# DHAR class glutathione S-transferase (DHAR1), Glycine max [I1LFD6]

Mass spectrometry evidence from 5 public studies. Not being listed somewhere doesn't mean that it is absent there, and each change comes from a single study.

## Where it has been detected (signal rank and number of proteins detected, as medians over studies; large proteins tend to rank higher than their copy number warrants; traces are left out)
alternative protein food | #150 of 4300 (1 study)
seed | #140 of 3500 (1 study)
miso (microbial community with Glycine max) | #140 of 1200 (1 study)
tofu | #170 of 1300 (1 study)
root | #410 of 5500 (1 study)
tempeh (microbial community with Glycine max) | #250 of 1100 (1 study)
leaf | #2000 of 7200 (1 study)